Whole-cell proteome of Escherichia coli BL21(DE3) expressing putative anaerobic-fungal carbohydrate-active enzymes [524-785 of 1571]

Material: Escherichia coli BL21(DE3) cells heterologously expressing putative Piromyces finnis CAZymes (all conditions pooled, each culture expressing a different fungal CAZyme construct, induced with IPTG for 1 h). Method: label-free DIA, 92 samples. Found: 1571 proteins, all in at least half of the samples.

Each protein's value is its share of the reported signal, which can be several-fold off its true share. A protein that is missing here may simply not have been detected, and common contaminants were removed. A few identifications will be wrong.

gstA [P0A9D2]  0.027%
msbA [P60752]  0.027%
rimP [P0A8A8]  0.027%
ycaO [P75838]  0.027%
prfC [P0A7I4]  0.027%
nrdB [P69924]  0.027%
rraA [P0A8R0]  0.026%
uspG [P39177]  0.026%
crl [P24251]  0.026%
yhbW [P0ADV5]  0.026%
hxpA [P77625]  0.026%
ldhA [P52643]  0.026%
uvrB [P0A8F8]  0.026%
degP [P0C0V0]  0.026%
fucI [P69922]  0.026%
dsbA [P0AEG4]  0.026%
nfsB [P38489]  0.025%
ppiB [P23869]  0.025%
secY [P0AGA2]  0.025%
osmC [P0C0L2]  0.025%
yiaF [P0ADK0]  0.025%
seqA [P0AFY8]  0.025%
yceI [P0A8X2]  0.025%
prmB [P39199]  0.025%
usg [P08390]  0.025%
nusB [P0A780]  0.025%
ilvA [P04968]  0.024%
fbaB [P0A991]  0.024%
lexA [P0A7C2]  0.024%
yiaD [P37665]  0.024%
ygiN [P0ADU2]  0.024%
gpr [Q46851]  0.024%
metC [P06721]  0.024%
betB [P17445]  0.024%
treC [P28904]  0.024%
erpA [P0ACC3]  0.024%
hemY [P0ACB7]  0.024%
treB [P36672]  0.024%
glnQ [P10346]  0.024%
iscU [P0ACD4]  0.024%
dcp [P24171]  0.024%
sodA [P00448]  0.024%
xthA [P09030]  0.023%
luxS [P45578]  0.023%
rplW [P0ADZ0]  0.023%
yciO [P0AFR4]  0.023%
rpiA [P0A7Z0]  0.023%
suhB [P0ADG4]  0.023%
mlaD [P64604]  0.023%
folC [P08192]  0.023%
ydgH [P76177]  0.023%
yjbJ [P68206]  0.023%
oxyR [P0ACQ4]  0.023%
mrp [P0AF08]  0.023%
melB [P02921]  0.023%
zapB [P0AF36]  0.023%
gabD [P25526]  0.022%
mlaC [P0ADV7]  0.022%
btuE [P06610]  0.022%
hisC [P06986]  0.022%
lpoB [P0AB38]  0.022%
zipA [P77173]  0.022%
rapZ [P0A894]  0.022%
mppA [P77348]  0.022%
ygeY [P65807]  0.022%
proC [P0A9L8]  0.022%
atpC [P0A6E6]  0.022%
bglA [Q46829]  0.022%
lpoA [P45464]  0.022%
gloC [P75849]  0.022%
hsdR [P08956]  0.021%
parC [P0AFI2]  0.021%
ycfP [P0A8E1]  0.021%
asmA [P28249]  0.021%
eptA [P30845]  0.021%
purC [P0A7D7]  0.021%
ppx [P0AFL6]  0.021%
curA [P76113]  0.021%
gcd [P15877]  0.021%
cysE [P0A9D4]  0.021%
def [P0A6K3]  0.021%
nuoE [P0AFD1]  0.021%
nagE [P09323]  0.021%
adhP [P39451]  0.021%
ybgI [P0AFP6]  0.02%
ydbK [P52647]  0.02%
fadE [Q47146]  0.02%
mnmG [P0A6U3]  0.02%
ptsG [P69786]  0.02%
aroA [P0A6D3]  0.02%
yqhD [Q46856]  0.02%
cysB [P0A9F3]  0.02%
folD [P24186]  0.02%
ugpB [P0AG80]  0.02%
speB [P60651]  0.02%
plsB [P0A7A7]  0.02%
pdxJ [P0A794]  0.02%
lolB [P61320]  0.02%
ubiE [P0A887]  0.02%
lapB [P0AB58]  0.02%
msrA [P0A744]  0.02%
treA [P13482]  0.02%
asnB [P22106]  0.02%
ihfB [P0A6Y1]  0.02%
deoC [P0A6L0]  0.02%
gcvH [P0A6T9]  0.02%
yahK [P75691]  0.02%
malF [P02916]  0.019%
yfgM [P76576]  0.019%
ltaE [P75823]  0.019%
yidA [P0A8Y5]  0.019%
purH [P15639]  0.019%
apt [P69503]  0.019%
cysQ [P22255]  0.019%
basR [P30843]  0.019%
ybhC [P46130]  0.019%
yejK [P33920]  0.019%
patZ [P76594]  0.019%
murD [P14900]  0.019%
rsmA [P06992]  0.018%
cydB [P0ABK2]  0.018%
psd [P0A8K1]  0.018%
arcB [P0AEC3]  0.018%
hisA [P10371]  0.018%
yeeZ [P0AD12]  0.018%
osmY [P0AFH8]  0.018%
accB [P0ABD8]  0.018%
ilvB [P08142]  0.018%
rlmN [P36979]  0.018%
thyA [P0A884]  0.018%
dppD [P0AAG0]  0.018%
ribC [P0AFU8]  0.018%
cysG [P0AEA8]  0.018%
hemN [P32131]  0.018%
narP [P31802]  0.018%
preT [P76440]  0.018%
manZ [P69805]  0.018%
gltD [P09832]  0.017%
putP [P07117]  0.017%
yhbS [P63417]  0.017%
yjiM [P39384]  0.017%
nadC [P30011]  0.017%
mak [P23917]  0.017%
ddlB [P07862]  0.017%
dcd [P28248]  0.017%
udk [P0A8F4]  0.017%
yccU [P75874]  0.017%
rbsB [P02925]  0.017%
yecD [P0ADI7]  0.017%
mdoD [P40120]  0.017%
hisI [P06989]  0.017%
rbfA [P0A7G2]  0.017%
hxpB [P77247]  0.017%
thiI [P77718]  0.017%
ubiG [P17993]  0.017%
ybjP [P75818]  0.017%
murG [P17443]  0.017%
ybaK [P0AAR3]  0.017%
yebE [P33218]  0.017%
uxuB [P39160]  0.017%
aphA [P0AE22]  0.017%
yhhX [P46853]  0.017%
lpxA [P0A722]  0.017%
yceF [P0A729]  0.016%
frdB [P0AC47]  0.016%
fmt [P23882]  0.016%
ybeL [P0AAT9]  0.016%
qorA [P28304]  0.016%
pyrE [P0A7E3]  0.016%
trmJ [P0AE01]  0.016%
nagD [P0AF24]  0.016%
yecA [P0AD05]  0.016%
yeiP [P0A6N8]  0.016%
ycdY [P75915]  0.016%
ubiH [P25534]  0.016%
lpxD [P21645]  0.016%
lplA [P32099]  0.016%
lepB [P00803]  0.016%
nuoA [P0AFC3]  0.016%
xseA [P04994]  0.016%
hemC [P06983]  0.016%
yajO [P77735]  0.016%
pdxH [P0AFI7]  0.016%
nudE [P45799]  0.016%
dapB [P04036]  0.016%
ycaC [P21367]  0.016%
loiP [P25894]  0.016%
grxC [P0AC62]  0.016%
raiA [P0AD49]  0.016%
engB [P0A6P7]  0.015%
uvrD [P03018]  0.015%
hcxB [P30178]  0.015%
fadR [P0A8V6]  0.015%
osmE [P0ADB1]  0.015%
rlmL [P75864]  0.015%
potD [P0AFK9]  0.015%
yidR [P31455]  0.015%
ygfK [Q46811]  0.015%
nanA [P0A6L4]  0.015%
ydiJ [P77748]  0.015%
obgE [P42641]  0.015%
dctA [P0A830]  0.015%
mrcB [P02919]  0.015%
zapA [P0ADS2]  0.015%
greA [P0A6W5]  0.015%
rsmB [P36929]  0.015%
fadM [P77712]  0.015%
flgH [P0A6S0]  0.015%
poxB [P07003]  0.015%
rph [P0CG19]  0.015%
ygeW [Q46803]  0.015%
rsmG [P0A6U5]  0.015%
ygiF [P30871]  0.015%
coaBC [P0ABQ0]  0.015%
dnaX [P06710]  0.015%
rng [P0A9J0]  0.015%
artP [P0AAF6]  0.015%
mtlD [P09424]  0.014%
fadJ [P77399]  0.014%
sppA [P08395]  0.014%
era [P06616]  0.014%
rfbB [P37759]  0.014%
rimM [P0A7X6]  0.014%
metL [P00562]  0.014%
kdsB [P04951]  0.014%
gatY [P0C8J6]  0.014%
ybfF [P75736]  0.014%
sohB [P0AG14]  0.014%
nupC [P0AFF2]  0.014%
ybiS [P0AAX8]  0.014%
mdoH [P62517]  0.014%
yciK [P31808]  0.014%
xseB [P0A8G9]  0.014%
cydC [P23886]  0.014%
ompX [P0A917]  0.014%
sdhC [P69054]  0.014%
rlmJ [P37634]  0.014%
ybhG [P75777]  0.014%
yicH [P31433]  0.014%
hisD [P06988]  0.014%
ydcI [P77171]  0.014%
damX [P11557]  0.014%
hrpA [P43329]  0.013%
fldA [P61949]  0.013%
mnmE [P25522]  0.013%
tas [P0A9T4]  0.013%
zapE [P64612]  0.013%
gloB [P0AC84]  0.013%
gpsA [P0A6S7]  0.013%
BCR36DRAFT_349621 [A0A1Y1VCZ8] from Piromyces finnis  0.013%
relA [P0AG20]  0.013%
truD [Q57261]  0.013%
arnD [P76472]  0.013%
plsX [P27247]  0.013%
queC [P77756]  0.013%
pheA [P0A9J8]  0.013%
spoT [P0AG24]  0.013%
mpl [P37773]  0.013%
yciT [P76034]  0.013%
emrA [P27303]  0.013%
tcyP [P77529]  0.013%
ubiB [P0A6A0]  0.013%